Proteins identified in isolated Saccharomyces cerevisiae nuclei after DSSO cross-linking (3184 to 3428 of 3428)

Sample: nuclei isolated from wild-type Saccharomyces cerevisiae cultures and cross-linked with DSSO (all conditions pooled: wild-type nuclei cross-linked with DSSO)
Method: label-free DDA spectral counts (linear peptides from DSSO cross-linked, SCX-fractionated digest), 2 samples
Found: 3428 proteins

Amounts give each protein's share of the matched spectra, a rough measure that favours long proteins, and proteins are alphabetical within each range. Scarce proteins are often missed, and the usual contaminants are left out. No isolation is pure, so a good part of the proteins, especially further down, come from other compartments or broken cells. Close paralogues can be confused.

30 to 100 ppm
AEP1
APS2
ATG11
CMP2
COG1
COS9
DCD1
DLT1
GSY1
IRC19
KCC4
MGL2
MOT2
MRM2
MSN2
NTC20
NUP2
NUP85
PET130
PPG1
PTH1
SAK1
TAP42
TRS65
VBA1
YIL001W
YIL067C
YMR160W
YTA6

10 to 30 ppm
ADD66
ADI1
AEP3
AGE1
AI2
AIM25
AIM3
ARF3
ARG1
ATG1
ATG13
ATG15
ATG18
ATG20
ATG26
ATP22
AZR1
BCK1
BEM1
BFA1
BLS1
BOR1
BUD31
BUG1
CAB1
CBS2
CDC13
CDC36
CHK1
CHL4
CIA1
CIK1
CMK1
COX5B
CRD1
CSE1
CSH1
CTT1
CUS2
CYC2
DGR2
DNA2
DUS4
EFM2
ELM1
ELP6
EMC10
EMP46
ESL2
EXO1
FAA2
FDC1
FLC1
FLC2
FOL3
FRE6
FRQ1
FUN14
FYV10
FYV8
FZF1
GAL80
GFD2
GID12
GIM3
GPH1
GPI1
GPX2
GYP1
HMI1
HO
HUA1
IKS1
IST3
KEX2
KRE29
LAM6
LCL3
LDB19
LDH1
LRE1
LST4
MBA1
MDM12
MDR1
MEC3
MET12
MET8
MFB1
MMS22
MMS4
MNE1
MPE1
MRX8
MSB3
MSS11
MTC2
MTC3
NAM8
NCS6
NGR1
NMD5
NNR1
NNT1
NPR3
NRG1
NUD1
NUT2
OAF3
OCA1
OKP1
PCL10
PDR18
PET117
PEX28
PFD1
PGM2
PHO12
PHO4
PIC2
PMS1
POL31
POP7
PPM2
PPX1
PRK1
PRP16
PRP24
PSF2
PTC6
PTP1
PUF2
RAD18
RAD51
RCY1
RFX1
RGA1
RGA2
RIB5
RIM101
RKM5
RMI1
ROM1
ROX1
RQC1
RRN5
RTC1
RTN2
RTR1
SBE2
SCS3
SDH4
SER33
SHG1
SIP1
SIR1
SLI15
SLM4
SMX2
SNC2
SOG2
SPG5
SPO71
STB4
STP1
STP4
STU1
SUR1
TAD1
TAH1
TDA11
TGL5
TMT1
TRM7
TRM732
UAF30
UBP12
UBP14
UIP5
VHS2
VTS1
WHI5
WSC2
YAP5
YBL055C
YBP1
YDR338C
YEL043W
YER156C
YFR016C
YGK3
YHP1
YHR097C
YHR122W
YIH1
YJL049W
YJL070C
YJR142W
YLL056C
YLR407W
YML079W
YML082W
YMR074C
YMR1
YMR155W
YNL046W
YNR066C
YOR111W
YOR296W
YPT32
YRM1
YRR1
ZDS1
ZIP1
ZNG1
ZPR1